== Rras2 (Ras-related protein R-Ras2) in Mus musculus (entries 1 to 175 of 350) ==

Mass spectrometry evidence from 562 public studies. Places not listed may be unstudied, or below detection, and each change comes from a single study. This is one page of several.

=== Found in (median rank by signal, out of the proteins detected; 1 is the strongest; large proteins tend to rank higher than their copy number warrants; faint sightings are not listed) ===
* kidney glomerulus; rank 110 of 8800 (1 study)
* mesangial cells; rank 260 of 3500 (1 study)
* pericytes; rank 340 of 5000 (1 study)
* glomeruli; rank 520 of 9700 (1 study)
* hepatoma cells; rank 590 of 8600 (1 study)
* tendon; rank 340 of 2300 (1 study)
* GT1-7 cells; rank 470 of 3700 (1 study)
* C2C12 cells; rank 640 of 6100 (2 studies, 620 to 660)
* tenocytes; rank 670 of 6200 (1 study)
* podocytes; rank 730 of 5500 (2 studies, 150 to 1300)
* glomerular endothelial cells; rank 660 of 4000 (1 study)
* cancer-associated fibroblasts; rank 810 of 5500 (1 study)
* MH22a cells; rank 870 of 6300 (1 study)
* primary neurons; rank 1100 of 9200 (1 study)
* cardiomyocytes; rank 850 of 5500 (3 studies, 650 to 1400)
* cerebral microvessels; rank 580 of 2300 (1 study)
* pancreatic cancer cells; rank 1000 of 7100 (1 study)
* naive CD8+ T cells; rank 860 of 4700 (2 studies, 790 to 930)
* pancreatic cancer organoids; rank 930 of 5100 (1 study)
* pre-B cells; rank 730 of 3100 (1 study)
* heart infarct border zone; rank 720 of 2900 (1 study)
* peritoneal macrophages; rank 1100 of 6800 (1 study)
* natural killer cells; rank 920 of 4600 (2 studies, 500 to 1300)
* mixed forebrain culture; rank 790 of 3300 (1 study)
* hippocampal graft (Homo sapiens with Mus musculus); rank 1200 of 7600 (1 study)
* lung adenocarcinoma cells; rank 1100 of 5500 (1 study)
* subcutaneous adipose tissue; rank 1200 of 6200 (2 studies, 800 to 1500)
* cortical astrocytes; rank 1200 of 6500 (1 study)
* somites; rank 1300 of 7500 (1 study)
* anterior presomitic mesoderm; rank 1300 of 7500 (1 study)
* CD8+ T cells; rank 1200 of 6500 (14 studies, middle half 960 to 1500)
* calvarial osteoblasts; rank 1100 of 4800 (1 study)
* marginal zone B cells; rank 1100 of 4900 (1 study)
* splenic marginal zone B cells; rank 1100 of 4900 (1 study)
* posterior presomitic mesoderm; rank 1300 of 7400 (1 study)
* glomerulus; rank 1000 of 4200 (5 studies, 460 to 1700)
* splenic red pulp macrophages; rank 1300 of 6400 (1 study)
* hippocampal neurons; rank 1400 of 7300 (2 studies, 1000 to 1700)
* left ventricle; rank 1100 of 4700 (6 studies, 680 to 1900)
* right ventricle; rank 1100 of 4800 (4 studies, 680 to 1500)
* T cells; rank 1300 of 6100 (3 studies, 1000 to 1400)
* ventral tegmental area; rank 970 of 3200 (1 study)
* bEnd.3 cells; rank 1200 of 5300 (2 studies, 910 to 1600)
* germinal vesicle oocytes; rank 1000 of 3800 (2 studies, 910 to 1200)
* cultured hippocampal neurons; rank 1100 of 4400 (1 study)
* skin fibroblasts; rank 1300 of 5400 (1 study)
* hepatocytes; rank 1500 of 7100 (2 studies, 980 to 2000)
* peritoneal exudate cells; rank 1200 of 4700 (1 study)
* thoracic aorta; rank 1600 of 7900 (1 study)
* small cell lung cancer cells; rank 1400 of 5700 (1 study)
* skin; rank 1300 of 5100 (2 studies, 1100 to 1500)
* kidney medullary cells; rank 1200 of 4200 (1 study)
* gastrocnemius muscle; rank 1100 of 3800 (4 studies, 540 to 2700)
* visceral adipose tissue; rank 1500 of 6300 (2 studies, 860 to 2100)
* NIH-3T3 cells; rank 1300 of 5300 (6 studies, 1100 to 2800)
* liver sinusoidal endothelial cells; rank 1500 of 6500 (1 study)
* activated CD4+ T cells; rank 1300 of 4600 (2 studies, 1200 to 1400)
* cytotoxic T cells; rank 1600 of 6600 (5 studies, 880 to 1900)
* lung; rank 1400 of 5000 (21 studies, middle half 900 to 1600)
* C2C12 myoblasts; rank 800 of 1700 (1 study)
* Hepa 1-6 cells; rank 1500 of 6100 (2 studies)
* liver-recruited macrophages; rank 1300 of 4600 (1 study)
* C2C12 myotubes; rank 1200 of 3800 (3 studies, 570 to 2200)
* cortical neurons; rank 1400 of 4900 (7 studies, 1000 to 2600)
* primary myoblasts; rank 1400 of 5000 (2 studies, 860 to 2000)
* brain endothelial cells; rank 1300 of 4300 (5 studies, 1000 to 1700)
* soleus muscle; rank 1400 of 4800 (5 studies, 470 to 2300)
* spinal cord neural stem cells; rank 1500 of 5400 (1 study)
* diaphragm; rank 1600 of 6100 (1 study)
* T-cell blasts; rank 1300 of 4100 (1 study)
* reprogrammed hepatocytes; rank 1300 of 3800 (1 study)
* pancreas; rank 1800 of 7400 (2 studies)
* heart left ventricle; rank 1100 of 2900 (7 studies, 660 to 1500)
* adipose tissue; rank 1700 of 6500 (1 study)
* pulmonary artery smooth muscle cells; rank 980 of 2200 (1 study)
* MEF cells; rank 1500 of 5100 (1 study)
* blastocyst; rank 1400 of 4300 (4 studies, 490 to 2700)
* corpus callosum; rank 1500 of 5100 (2 studies, 660 to 2300)
* kidney tubules; rank 1600 of 6100 (2 studies, 1600 to 1700)
* intestinal epithelial cells; rank 1800 of 7300 (1 study)
* left atrium; rank 1500 of 5300 (2 studies, 1100 to 2000)
* heart; rank 1300 of 3500 (30 studies, middle half 920 to 1600)
* granulosa cells; rank 1200 of 3200 (1 study)
* embryo; rank 1600 of 5400 (2 studies, 1500 to 1700)
* embryonic fibroblasts; rank 1500 of 5000 (25 studies, middle half 1000 to 1900)
* testis; rank 1600 of 5500 (8 studies, middle half 1300 to 2000)
* CD4+ T cells; rank 1800 of 6600 (8 studies, middle half 1500 to 2600)
* colon (Mus musculus with Citrobacter rodentium); rank 1500 of 4700 (1 study)
* gonadal adipose tissue; rank 1700 of 6400 (1 study)
* oocytes; rank 1300 of 3700 (3 studies, 1200 to 1800)
* lung neutrophils; rank 1300 of 3800 (1 study)
* right atrium; rank 1600 of 5500 (2 studies, 1300 to 2000)
* Paneth cells (Mus musculus with Salmonella enterica); rank 1500 of 4600 (1 study)
* LLC cells; rank 1600 of 5500 (1 study)
* lens fiber cells; rank 1100 of 2300 (1 study)
* subcutaneous white adipose tissue; rank 1800 of 6100 (3 studies, 1500 to 2600)
* Pfa1 cells; rank 1500 of 4100 (1 study)
* neural retina; rank 1700 of 5300 (1 study)
* kidney; rank 1700 of 5200 (23 studies, middle half 1200 to 2100)
* epididymal white adipose tissue; rank 1700 of 5500 (4 studies, 920 to 2100)
* cerebral cortex; rank 1900 of 6300 (11 studies, middle half 1400 to 2600)
* TtT/GF cells; rank 1100 of 2000 (1 study)
* large intestine; rank 2000 of 7300 (1 study)
* rectus femoris muscle; rank 1300 of 2700 (1 study)
* cardiac endothelial cells; rank 1100 of 2100 (1 study)
* alveolar macrophages; rank 1500 of 4000 (1 study)
* brown adipose tissue; rank 1600 of 4300 (11 studies, middle half 1100 to 2100)
* stomach; rank 2200 of 7700 (3 studies, 1100 to 2500)
* brain; rank 1900 of 5800 (35 studies, middle half 1400 to 2700)
* Paneth cells; rank 1700 of 4600 (1 study)
* cardiac outflow tract; rank 2000 of 6200 (1 study)
* spinal cord; rank 1500 of 3500 (3 studies, 920 to 2200)
* sciatic nerve; rank 2000 of 6700 (4 studies, 1700 to 2700)
* hippocampus; rank 1700 of 4800 (31 studies, middle half 1400 to 2700)
* lung fibroblasts; rank 2100 of 7100 (1 study)
* full-grown oocytes; rank 1500 of 3400 (1 study)
* activated T cells; rank 1200 of 2300 (1 study)
* skeletal muscle; rank 1500 of 3600 (9 studies, middle half 1300 to 2200)
* colon epithelial cells; rank 1800 of 4700 (5 studies, 1400 to 3200)
* thymus; rank 2300 of 7800 (3 studies, 1900 to 2300)
* fibroblasts; rank 2000 of 6400 (2 studies, 1400 to 2700)
* brainstem; rank 1800 of 5000 (2 studies, 930 to 2700)
* lacrimal gland; rank 990 of 1500 (1 study)
* CLU177 cells; rank 1700 of 4100 (1 study)
* intestine; rank 2300 of 7600 (3 studies, 2200 to 3700)
* nucleus accumbens; rank 1100 of 1900 (1 study)
* forebrain; rank 2300 of 7600 (1 study)
* lung tumor; rank 1900 of 5000 (2 studies, 1600 to 2100)
* peritoneal mast cells; rank 1800 of 4700 (1 study)
* spleen; rank 2200 of 6600 (11 studies, middle half 1900 to 2500)
* lymph node fibroblastic reticular cells; rank 1400 of 2800 (1 study)
* KP-1 cells; rank 1600 of 3600 (1 study)
* late 2-cell embryo; rank 1900 of 5200 (2 studies, 1500 to 2400)
* metaphase II oocytes; rank 1100 of 1600 (1 study)
* activated splenocytes; rank 1900 of 5000 (1 study)
* nucleus pulposus; rank 1800 of 4300 (1 study)
* inhibitory forebrain neurons; rank 1700 of 3800 (1 study)
* gonadal white adipocytes; rank 2400 of 7600 (1 study)
* MII oocytes; rank 2000 of 5200 (2 studies, 1800 to 2300)
* activated B cells; rank 2400 of 7800 (2 studies, 1500 to 3400)
* induced regulatory T cells; rank 1700 of 3800 (1 study)
* prefrontal cortex; rank 2100 of 5600 (4 studies, 1300 to 4000)
* RIL-175 cells; rank 1200 of 1900 (1 study)
* muscle stem cells; rank 2200 of 5900 (2 studies, 2000 to 2300)
* cortico-hippocampal neurons; rank 1800 of 3800 (1 study)
* tail tendon; rank 1400 of 2300 (1 study)
* muscle satellite cells; rank 1500 of 2700 (1 study)
* head; rank 2200 of 5800 (1 study)
* circle of Willis; rank 1900 of 4000 (1 study)
* striatum; rank 2300 of 6100 (6 studies, 2100 to 3400)
* gastric epithelial cells; rank 2000 of 4400 (1 study)
* superior mesenteric artery; rank 1500 of 2400 (1 study)
* spleen T cells; rank 1700 of 3300 (1 study)
* 8-cell embryo; rank 1900 of 3900 (2 studies, 1600 to 2200)
* spleen B cells; rank 2400 of 5900 (2 studies, 2100 to 2600)
* naive CD4+ T cells; rank 1900 of 3800 (3 studies, 880 to 2500)
* late 1-cell embryo; rank 2200 of 5200 (2 studies, 2000 to 2500)
* bone marrow pro/pre-B cells; rank 2000 of 4200 (1 study)
* bone marrow-derived dendritic cells; rank 1800 of 3200 (1 study)
* microglia; rank 2500 of 6300 (7 studies, 1600 to 4400)
* AML12 cells; rank 2000 of 4100 (3 studies, 1600 to 2600)
* Th17 cells; rank 2200 of 4600 (2 studies, 1300 to 3000)
* MPC3 cells; rank 1600 of 2500 (1 study)
* embryonic stem cells; rank 2300 of 5000 (22 studies, middle half 2100 to 3000)
* lymph node T cells; rank 2800 of 7000 (1 study)
* B cells; rank 2700 of 6800 (2 studies, 1500 to 4000)
* mIMCD-3 cells; rank 2400 of 5100 (2 studies, 2000 to 2700)
* morula; rank 2200 of 4300 (2 studies, 1900 to 2500)
* embryonic cerebral cortex; rank 2700 of 6200 (2 studies, 2100 to 3400)
* RAW264.7 cells; rank 2600 of 5700 (2 studies, 2400 to 2800)
* gastruloids; rank 2500 of 5000 (1 study)
* peripheral nerve; rank 1900 of 2900 (1 study)
* cortical thymic epithelial cells; rank 1900 of 2900 (1 study)
* small intestine; rank 2800 of 6000 (2 studies, 1600 to 3900)
* Th2 cells; rank 3100 of 7200 (2 studies, 2200 to 3900)